Title: PDLIM1 – Uncharacterized protein in Gallus gallus

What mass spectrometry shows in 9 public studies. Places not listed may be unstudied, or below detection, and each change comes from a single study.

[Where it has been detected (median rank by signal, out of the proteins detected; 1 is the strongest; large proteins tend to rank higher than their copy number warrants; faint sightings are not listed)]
  bursa of Fabricius (Gallus gallus with Reticuloendotheliosis virus); no. 230 of 5600 (1 study)
  embryonic fibroblasts; no. 260 of 2300 (1 study)
  breast muscle; no. 280 of 400 (1 study)
  liver; no. 810 of 3300 (2 studies, 670 to 950)
  midbrain; no. 2500 of 5800 (1 study)
  chondrogenic micromass culture; no. 3300 of 5900 (1 study)

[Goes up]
  chondrogenic micromass cultures from chicken embryonic limb bud chondroprogenitor cells | day 15 vs day 1 of chondrogenic culture | 5.2-fold (n=3)
  chondrogenic micromass cultures from chicken embryonic limb bud chondroprogenitor cells | day 6 vs day 1 of chondrogenic culture | 2.5-fold (n=3)

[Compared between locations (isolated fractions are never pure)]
  Gallus gallus embryo cells | migrasomes (collagen) vs cell body | 1.4-fold lower (n=3)
  Gallus gallus embryo cells | migrasomes (trypsin) vs cell body | 1.6-fold lower (n=2)

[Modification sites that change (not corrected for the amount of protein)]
  T178 phosphorylation (A0A1D5NU14): chicken embryos (blastoderm) | diapause (cold storage at 16 °C for about a week) vs fresh | 1.6-fold lower (n=3)
  T178 phosphorylation (A0A1D5NU14): chicken embryos (blastoderm) | 4 h incubation at 37.8 °C vs diapause | 1.5-fold higher (n=3)